**PTS system, glucose-specific IIA component (VC_0964) in Vibrio cholerae [Q9KTD8]**

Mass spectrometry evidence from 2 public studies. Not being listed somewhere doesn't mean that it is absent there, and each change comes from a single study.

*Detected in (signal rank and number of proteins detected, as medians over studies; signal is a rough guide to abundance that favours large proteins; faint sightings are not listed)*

- cultured cells	#140 of 2200 (1 study)

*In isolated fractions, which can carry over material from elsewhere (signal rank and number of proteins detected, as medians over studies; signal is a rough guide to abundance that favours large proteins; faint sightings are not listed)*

- cultured cells, membranes	#330 of 1700 (1 study)

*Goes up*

- rpoN knockout vs wild type — Vibrio cholerae cells — 1.5× (n=4)

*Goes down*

- rssP::kan mutant vs wild type — isolated membrane fraction of Vibrio cholerae N16961 grown in LB broth — 13× (n=2)
- luxO and hapR double knockout vs luxO knockout — Vibrio cholerae cells — 1.3× (n=4)